# AAA+ ATPase domain-containing protein (MXAN_4873) in Myxococcus xanthus

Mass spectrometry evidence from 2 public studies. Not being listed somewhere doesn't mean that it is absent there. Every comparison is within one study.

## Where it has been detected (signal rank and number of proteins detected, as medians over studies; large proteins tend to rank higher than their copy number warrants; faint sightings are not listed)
* cultured cells  no. 2900 of 4500 (2 studies, 2600 to 3100)

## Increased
* ddiA deletion vs wild type — exponentially growing suspension cultures of Myxococcus xanthus DK1622 in CTT medium — 1.6-fold (n=4)
* ddiA deletion vs wild type, both treated with mitomycin C for 5 h — exponentially growing suspension cultures of Myxococcus xanthus DK1622 in CTT medium — 1.8-fold (n=4)